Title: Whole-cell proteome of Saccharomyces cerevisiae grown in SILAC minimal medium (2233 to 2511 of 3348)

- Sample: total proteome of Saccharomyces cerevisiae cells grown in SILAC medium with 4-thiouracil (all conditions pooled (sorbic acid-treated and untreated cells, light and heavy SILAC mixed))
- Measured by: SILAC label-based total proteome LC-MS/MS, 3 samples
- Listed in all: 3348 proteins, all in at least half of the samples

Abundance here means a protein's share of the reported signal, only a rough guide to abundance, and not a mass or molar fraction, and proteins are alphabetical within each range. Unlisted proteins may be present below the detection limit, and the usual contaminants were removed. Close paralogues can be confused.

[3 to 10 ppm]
- ABZ1, Aminodeoxychorismate synthase [P37254]
- AFG3, Mitochondrial inner membrane m-AAA protease component YTA10 [P39925]
- AIF1, Apoptosis-inducing factor 1 [P52923]
- AIM18, Altered inheritance of mitochondria protein 18, mitochondrial [P38884]
- ALD3, Aldehyde dehydrogenase [NAD(P)+] 2 [P54114]
- ALG1, Chitobiosyldiphosphodolichol beta-mannosyltransferase [P16661]
- ALG13, UDP-N-acetylglucosamine transferase subunit ALG13 [P53178]
- ALG5, Dolichyl-phosphate beta-glucosyltransferase [P40350]
- ALR1, Magnesium transporter ALR1 [Q08269]
- ANY1, Scramblase ANY1 [Q03687]
- APL1, AP-2 complex subunit beta [P27351]
- APL3, AP-2 complex subunit alpha [P38065]
- APM2, Adaptin medium chain homolog APM2 [P38700]
- APS2, AP-2 complex subunit sigma [Q00381]
- APS3, AP-3 complex subunit sigma [P47064]
- ASK10, Activator of SKN7 protein 10 [P48361]
- ATG18, Autophagy-related protein 18 [P43601]
- ATG26, Sterol 3-beta-glucosyltransferase [Q06321]
- ATP11, Protein ATP11, mitochondrial [P32453]
- ATP18, ATP synthase subunit J, mitochondrial [P81450]
- AVT7, Vacuolar amino acid transporter 7 [P40501]
- AXL2, Axial budding pattern protein 2 [P38928]
- BET1, Protein transport protein BET1 [P22804]
- BIO2, Biotin synthase, mitochondrial [P32451]
- BMT6, 25S rRNA (uridine(2843)-N(3))-methyltransferase [Q12291]
- BNA7, Kynurenine formamidase [Q04066]
- BUD27, Bud site selection protein 27 [P43573]
- BUG1, Binder of USO1 and GRH1 protein 1 [Q12191]
- BUL1, Ubiquitin ligase-binding protein BUL1 [P48524]
- BUR6, Negative cofactor 2 complex subunit alpha [P40096]
- CAB3, Coenzyme A biosynthesis protein 3 [P36076]
- CAF130, Protein CAF130 [P53280]
- CBP6, Cytochrome B pre-mRNA-processing protein 6 [P07253]
- CDC23, Anaphase-promoting complex subunit CDC23 [P16522]
- CDC24, Cell division control protein 24 [P11433]
- CDC25, Cell division control protein 25 [P04821]
- CDC50, Phospholipid-transporting ATPase accessory subunit CDC50 [P25656]
- CDC55, Protein phosphatase PP2A regulatory subunit B [Q00362]
- CDC9, DNA ligase 1 [P04819]
- CHZ1, Histone H2A.Z-specific chaperone CHZ1 [P40019]
- CLA4, Serine/threonine-protein kinase CLA4 [P48562]
- COG3, Conserved oligomeric Golgi complex subunit 3 [P40094]
- COG4, Conserved oligomeric Golgi complex subunit 4 [Q06096]
- COQ1, Hexaprenyl pyrophosphate synthase, mitochondrial [P18900]
- COX20, Cytochrome c oxidase assembly protein COX20, mitochondrial [Q04935]
- COX5A, Cytochrome c oxidase subunit 5A, mitochondrial [P00424]
- COX9, Cytochrome c oxidase subunit 9, mitochondrial [P07255]
- CPR7, Peptidyl-prolyl cis-trans isomerase CYP7 [P47103]
- CTR86, Ataxin-10 homolog [P25355]
- CUZ1, CDC48-associated ubiquitin-like/zinc finger protein 1 [P53899]
- DBP7, ATP-dependent RNA helicase DBP7 [P36120]
- DGA1, Diacylglycerol O-acyltransferase 1 [Q08650]
- DIE2, Dol-P-Glc:Glc(2)Man(9)GlcNAc(2)-PP-Dol alpha-1,2-glucosyltransferase [P50076]
- DMA2, E3 ubiquitin-protein ligase DMA2 [P53924]
- DNF3, Probable phospholipid-transporting ATPase DNF3 [Q12674]
- DPH1, 2-(3-amino-3-carboxypropyl)histidine synthase subunit 1 [P40487]
- DSL1, Protein transport protein DSL1 [P53847]
- DSS4, Protein DSS4 [P32601]
- DUS1, tRNA-dihydrouridine(16/17) synthase [NAD(P)(+)] [P53759]
- EAF3, Chromatin modification-related protein EAF3 [Q12432]
- ELP4, Elongator complex protein 4 [Q02884]
- EMA19, Efficient mitochondria targeting-associated protein 19 [Q12155]
- EMC10, Endoplasmic reticulum membrane protein complex subunit 10 [Q12025]
- ERV1, Mitochondrial FAD-linked sulfhydryl oxidase ERV1 [P27882]
- ERV2, FAD-linked sulfhydryl oxidase ERV2 [Q12284]
- FAP1, FKBP12-associated protein 1 [P53971]
- FLC2, Flavin carrier protein 2 [P39719]
- FOL1, Folic acid synthesis protein FOL1 [P53848]
- FOL3, Dihydrofolate synthetase [Q12676]
- FTH1, Iron transporter FTH1 [P38310]
- FUI1, Uridine permease [P38196]
- FUN26, Nucleoside transporter FUN26 [P31381]
- FUS3, Mitogen-activated protein kinase FUS3 [P16892]
- GAB1, GPI transamidase component GAB1 [P41733]
- GAL83, SNF1 protein kinase subunit beta-3 [Q04739]
- GCN2, eIF-2-alpha kinase GCN2 [P15442]
- GDE1, Glycerophosphocholine phosphodiesterase GDE1 [Q02979]
- GEF1, Anion/proton exchange transporter GEF1 [P37020]
- GLC3, 1,4-alpha-glucan-branching enzyme [P32775]
- GMH1, Protein GMH1 [P36125]
- GTB1, Glucosidase 2 subunit beta [Q04924]
- GTR2, GTP-binding protein GTR2 [P53290]
- GTT3, Glutathione transferase 3 [P39996]
- HCS1, DNA polymerase alpha-associated DNA helicase A [P34243]
- HEL2, E3 ubiquitin-protein ligase HEL2 [Q05580]
- HEM14, Protoporphyrinogen oxidase [P40012]
- HER1, HMG2-induced ER-remodeling protein 1 [Q12276]
- HIR3, Histone transcription regulator 3 [P47171]
- HIS2, Histidinol-phosphatase [P38635]
- HIS6, 1-(5-phosphoribosyl)-5-[(5-phosphoribosylamino)methylideneamino] imidazole-4-carboxamide isomerase [P40545]
- HOS4, Protein HOS4 [P40480]
- HRQ1, ATP-dependent helicase HRQ1 [Q05549]
- HXT4, Low-affinity glucose transporter HXT4 [P32467]
- ICP55, Intermediate cleaving peptidase 55 [P40051]
- IFH1, Protein IFH1 [P39520]
- IKI1, Elongator complex protein 5 [P38874]
- IML1, Vacuolar membrane-associated protein IML1 [P47170]
- IMP2', Sugar utilization regulatory protein IMP2 [P32351]
- INP54, Phosphatidylinositol 4,5-bisphosphate 5-phosphatase INP54 [Q08227]
- IPI1, Pre-rRNA-processing protein IPI1 [P38803]
- IPT1, Inositolphosphotransferase 1 [P38954]
- IRC21, Increased recombination centers protein 21 [Q04772]
- ISC1, Inositol phosphosphingolipids phospholipase C [P40015]
- ISU1, Iron sulfur cluster assembly protein 1, mitochondrial [Q03020]
- JAC1, J-type co-chaperone JAC1, mitochondrial [P53193]
- JIP5, WD repeat-containing protein JIP5 [Q06214]
- JJJ1, J protein JJJ1 [P53863]
- KAE1, tRNA N6-adenosine threonylcarbamoyltransferase [P36132]
- KOG1, Target of rapamycin complex 1 subunit KOG1 [P38873]
- LAS21, GPI ethanolamine phosphate transferase 2 [P40367]
- LCB5, Sphingoid long chain base kinase 5 [Q06147]
- LDB7, Chromatin structure-remodeling complex protein RSC14 [P38210]
- LIP5, Lipoyl synthase, mitochondrial [P32875]
- LOA1, Lysophosphatidic acid:oleoyl-CoA acyltransferase 1 [Q06508]
- LOC1, 60S ribosomal subunit assembly/export protein LOC1 [P43586]
- LSB1, LAS seventeen-binding protein 1 [P53281]
- LSM2, LSM complex subunit LSM2 [P38203]
- LSM3, LSM complex subunit LSM3 [P57743]
- LSO2, Protein LSO2 [Q3E772]
- MAK3, N-alpha-acetyltransferase 30 [Q03503]
- MAM3, Protein MAM3 [Q12296]
- MCM7, DNA replication licensing factor MCM7 [P38132]
- MDG1, Signal transduction protein MDG1 [P53885]
- MDL1, ATP-dependent permease MDL1, mitochondrial [P33310]
- MED2, Mediator of RNA polymerase II transcription subunit 2 [Q12124]
- MGR2, Protein MGR2 [Q02889]
- MHT1, Homocysteine S-methyltransferase 1 [Q12525]
- MIC27, MICOS complex subunit MIC27 [P50945]
- MIX14, Mitochondrial intermembrane space cysteine motif-containing protein MIX14 [Q04341]
- MLC2, Myosin light chain 2 [Q06580]
- MMS1, E3 ubiquitin-protein ligase linker protein MMS1 [Q06211]
- MOT2, General negative regulator of transcription subunit 4 [P34909]
- MPM1, Mitochondrial peculiar membrane protein 1 [P40364]
- MRP20, Large ribosomal subunit protein uL23m [P32387]
- MRP4, Small ribosomal subunit protein uS2m [P32902]
- MRP7, Large ribosomal subunit protein bL27m [P12687]
- MRPL11, Large ribosomal subunit protein uL10m [P36521]
- MRPL13, Large ribosomal subunit protein mL50 [Q02204]
- MRPL17, Large ribosomal subunit protein mL46 [P36528]
- MRPL19, Large ribosomal subunit protein uL11m [P53875]
- MRPL36, Large ribosomal subunit protein bL31m [P36531]
- MRPL40, Large ribosomal subunit protein uL24m [P36534]
- MRPS28, Small ribosomal subunit protein uS15m [P21771]
- MSC3, Meiotic sister-chromatid recombination protein 3 [Q05812]
- MSP1, Outer mitochondrial transmembrane helix translocase [P28737]
- MTR2, mRNA transport regulator MTR2 [P34232]
- MUD1, U1 small nuclear ribonucleoprotein A [P32605]
- NBA1, Protein NBA1 [Q08229]
- NBP2, NAP1-binding protein 2 [Q12163]
- NCB2, Negative cofactor 2 complex subunit beta [Q92317]
- NNR1, NAD(P)H-hydrate epimerase [P40165]
- NPR2, Nitrogen permease regulator 2 [P39923]
- NSA1, Ribosome biogenesis protein NSA1 [P53136]
- NUP1, Nucleoporin NUP1 [P20676]
- NUP53, Nucleoporin NUP53 [Q03790]
- ORM1, Protein ORM1 [P53224]
- OSH6, Oxysterol-binding protein homolog 6 [Q02201]
- OTU2, OTU domain-containing protein 2 [P38747]
- PAH1, Phosphatidic acid phosphohydrolase 1 [P32567]
- PAL1, Protein PAL1 [Q05518]
- PAM18, Mitochondrial import inner membrane translocase subunit TIM14 [Q07914]
- PDE1, 3',5'-cyclic-nucleotide phosphodiesterase 1 [P22434]
- PEP5, E3 ubiquitin-protein ligase PEP5 [P12868]
- PEP8, Carboxypeptidase Y-deficient protein 8 [P40335]
- PER33, Pore and endoplasmic reticulum protein of 33 kDa [Q12144]
- PEX13, Peroxisomal membrane protein PEX13 [P80667]
- PHO90, Low-affinity phosphate transporter PHO90 [P39535]
- PIN3, [PSI+] inducibility protein 3 [Q06449]
- PKC1, Protein kinase C-like 1 [P24583]
- PMT7, Probable dolichyl-phosphate-mannose--protein mannosyltransferase 7 [Q06644]
- POL12, DNA polymerase alpha subunit B [P38121]
- POM34, Nucleoporin POM34 [Q12445]
- POP2, Poly(A) ribonuclease POP2 [P39008]
- POR2, Non-selective voltage-gated ion channel 2 [P40478]
- PPN1, Endopolyphosphatase [Q04119]
- PSP1, Protein PSP1 [P50896]
- PSR1, Phosphatase PSR1 [Q07800]
- PSY2, Serine/threonine-protein phosphatase 4 regulatory subunit 3 [P40164]
- PSY4, Serine/threonine-protein phosphatase 4 regulatory subunit 2 [P38193]
- PTI1, Protein PTI1 [P39927]
- PXP2, Peroxisomal protein 2 [P47148]
- RAD51, DNA repair protein RAD51 [P25454]
- RAD6, Ubiquitin-conjugating enzyme E2 2 [P06104]
- RAF1, Trans-acting factor D [Q06891]
- RAM2, Protein farnesyltransferase/geranylgeranyltransferase type-1 subunit alpha [P29703]
- RCR1, Protein RCR1 [P38212]
- REX4, RNA exonuclease 4 [Q08237]
- RHO2, GTP-binding protein RHO2 [P06781]
- RIC1, Guanine nucleotide exchange factor subunit RIC1 [P40395]
- RIM11, Serine/threonine-protein kinase RIM11/MSD1 [P38615]
- RNT1, Ribonuclease 3 [Q02555]
- RPA14, DNA-directed RNA polymerase I subunit RPA14 [P50106]
- RPD3, Histone deacetylase RPD3 [P32561]
- RQC1, Ribosome quality control complex subunit 1 [Q05468]
- RRP15, Ribosomal RNA-processing protein 15 [Q06511]
- RRP45, Exosome complex component RRP45 [Q05636]
- RRP46, Exosome complex component RRP46 [P53256]
- RSC1, Chromatin structure-remodeling complex subunit RSC1 [P53236]
- RSM10, Small ribosomal subunit protein uS10m [Q03201]
- RSM23, Small ribosomal subunit protein mS29 [Q01163]
- RSM7, Small ribosomal subunit protein uS7m [P47150]
- RTT103, Regulator of Ty1 transposition protein 103 [Q05543]
- RTT107, Regulator of Ty1 transposition protein 107 [P38850]
- SCP1, Transgelin [Q08873]
- SEC1, Protein transport protein SEC1 [P30619]
- SEC12, Guanine nucleotide-exchange factor SEC12 [P11655]
- SET5, Histone-lysine N-methyltransferase SET5 [P38890]
- SGN1, RNA-binding protein SGN1 [P40561]
- SHO1, High osmolarity signaling protein SHO1 [P40073]
- SKG3, Protein SKG3 [Q06315]
- SLF1, Protein SLF1 [Q12034]
- SLG1, Protein SLG1 [P54867]
- SMB1, Small nuclear ribonucleoprotein-associated protein B [P40018]
- SNF5, SWI/SNF chromatin-remodeling complex subunit SNF5 [P18480]
- SOL4, 6-phosphogluconolactonase 4 [P53315]
- SPC1, Signal peptidase complex subunit 1 [P46965]
- SPE1, Ornithine decarboxylase [P08432]
- SPT8, SAGA complex subunit SPT8 [P38915]
- SRB2, Mediator of RNA polymerase II transcription subunit 20 [P34162]
- SRB8, Mediator of RNA polymerase II transcription subunit 12 [P25648]
- SRO7, Lethal(2) giant larvae protein homolog SRO7 [Q12038]
- SSU72, RNA polymerase II subunit A C-terminal domain phosphatase SSU72 [P53538]
- STE5, Protein STE5 [P32917]
- SUC2, Invertase 2 [P00724]
- SWI1, SWI/SNF chromatin-remodeling complex subunit SWI1 [P09547]
- TDA10, Probable ATP-dependent kinase TDA10 [P42938]
- TFA2, Transcription initiation factor IIE subunit beta [P36145]
- TFC7, Transcription factor tau 55 kDa subunit [Q12415]
- THI80, Thiamine pyrophosphokinase [P35202]
- TMA16, Translation machinery-associated protein 16 [Q08687]
- TMA23, Protein TMA23 [Q03525]
- TMN2, Transmembrane 9 superfamily member 2 [Q04562]
- TMN3, Transmembrane 9 superfamily member 3 [P40071]
- TOA2, Transcription initiation factor IIA subunit 2 [P32774]
- TOF1, Topoisomerase 1-associated factor 1 [P53840]
- TOP1, DNA topoisomerase 1 [P04786]
- TPO2, Polyamine transporter 2 [P53283]
- TRM2, tRNA (uracil(54)-C(5))-methyltransferase [P33753]
- TRS23, Trafficking protein particle complex subunit 23 [Q03784]
- TRS31, Trafficking protein particle complex subunit 31 [Q03337]
- TRS33, Trafficking protein particle complex subunit 33 [Q99394]
- TY1B-JR1, Transposon Ty1-JR1 Gag-Pol polyprotein [P47098]
- UBA4, Adenylyltransferase and sulfurtransferase UBA4 [P38820]
- UBC7, Ubiquitin-conjugating enzyme E2 7 [Q02159]
- UBX2, UBX domain-containing protein 2 [Q04228]
- UBX5, UBX domain-containing protein 5 [Q06682]
- UGA3, Transcriptional activator protein UGA3 [P26370]
- USA1, U1 SNP1-associating protein 1 [Q03714]
- UTP11, U3 small nucleolar RNA-associated protein 11 [P34247]
- VID30, GID complex subunit 1 [P53076]
- VMA22, Vacuolar ATPase assembly protein VMA22 [P38784]
- VMS1, tRNA endonuclease VMS1 [Q04311]
- VPS15, Serine/threonine-protein kinase VPS15 [P22219]
- VPS27, Vacuolar protein sorting-associated protein 27 [P40343]
- VPS68, Vacuolar protein sorting-associated protein 68 [Q12016]
- VTA1, Vacuolar protein sorting-associated protein VTA1 [Q06263]
- WHI2, Growth regulation protein [P12611]
- WHI3, Protein WHI3 [P34761]
- WSC2, Cell wall integrity and stress response component 2 [P53832]
- YBL029C-A, UPF0768 protein YBL029C-A [Q3E756]
- YBR220C, Uncharacterized membrane protein YBR220C [P38318]
- YBR241C, Probable metabolite transport protein YBR241C [P38142]
- YBR287W, Uncharacterized transporter YBR287W [P38355]
- YCH1, CDC25-like phosphatase YCH1 [P42937]
- YCK3, Casein kinase I homolog 3 [P39962]
- YCR043C, Uncharacterized protein YCR043C [P25361]
- YCS4, Condensin complex subunit 1 [Q06156]
- YEH1, Sterol esterase 1 [Q07804]
- YFH1, Frataxin homolog, mitochondrial [Q07540]
- YKL069W, Free methionine-R-sulfoxide reductase [P36088]
- YLR126C, Putative glutamine amidotransferase YLR126C [Q12288]
- YMR090W, UPF0659 protein YMR090W [Q04304]
- YMR130W, Uncharacterized protein YMR130W [Q04223]
- YND1, Golgi apyrase [P40009]
- YNL035C, Uncharacterized WD repeat-containing protein YNL035C [P53962]
- YNL193W, Uncharacterized protein YNL193W [P53870]
- YOL107W, Transmembrane protein 115 homolog [Q12239]
- YSP2, Membrane-anchored lipid-binding protein YSP2 [Q06681]
- ZIM17, Mitochondrial protein import protein ZIM17 [P42844]